fabI2, Enoyl-[acyl-carrier-protein] reductase [NADH], Cupriavidus necator

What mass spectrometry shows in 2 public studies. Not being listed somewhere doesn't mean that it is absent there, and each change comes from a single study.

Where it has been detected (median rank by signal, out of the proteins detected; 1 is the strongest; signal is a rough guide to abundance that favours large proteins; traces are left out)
  cultured cells	rank 1300 of 3100 (2 studies, 1200 to 1300)

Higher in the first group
  5% CO2 vs 0.05% CO2 [Cupriavidus necator H16 strain 2071 autotrophic cultures]: 2.8x (n=3)

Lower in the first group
  dilution rate 0.25 per h vs 0.05 per h, both fructose-limited [Cupriavidus necator H16 cells from substrate-limited chemostats]: 3.6x (n=4)
  dilution rate 0.25 per h vs 0.05 per h, both formate-limited [Cupriavidus necator H16 cells from substrate-limited chemostats]: 4.6x (n=4)